## Lysyl oxidase homolog (LOXL2) in Sus scrofa [A0A5G2R482]

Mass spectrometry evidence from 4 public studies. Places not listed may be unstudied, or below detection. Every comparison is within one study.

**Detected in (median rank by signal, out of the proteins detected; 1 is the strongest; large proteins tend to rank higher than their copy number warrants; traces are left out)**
articular cartilage: #47 of 520 (1 study)
anterior pituitary cells: #2000 of 6400 (1 study)
endometrium: #3000 of 5100 (1 study)

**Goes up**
skeletal muscle (tibialis cranialis) of 3.5-month-old pigs | Duchenne muscular dystrophy model (DMD exon 52 deletion) vs wild type | 2.3-fold (n=3)